Title: Glycine max Gmppc2, Phosphoenolpyruvate carboxylase [I1KDL4]

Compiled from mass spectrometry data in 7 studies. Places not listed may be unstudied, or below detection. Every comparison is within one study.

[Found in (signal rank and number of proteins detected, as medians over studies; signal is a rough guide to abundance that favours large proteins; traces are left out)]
- alternative protein food | no. 500 of 4300 (1 study)
- radicle | no. 450 of 3100 (1 study)
- tofu | no. 420 of 1300 (1 study)
- seed | no. 800 of 3500 (1 study)
- root | no. 1100 of 5500 (1 study)
- miso (microbial community with Glycine max) | no. 560 of 1200 (1 study)
- leaf | no. 2200 of 4500 (2 studies, 180 to 4200)

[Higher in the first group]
- low phosphate vs high phosphate [first trifoliate leaves of soybean (Williams 82) seedlings grown hydroponically]: 1.9x (n=3)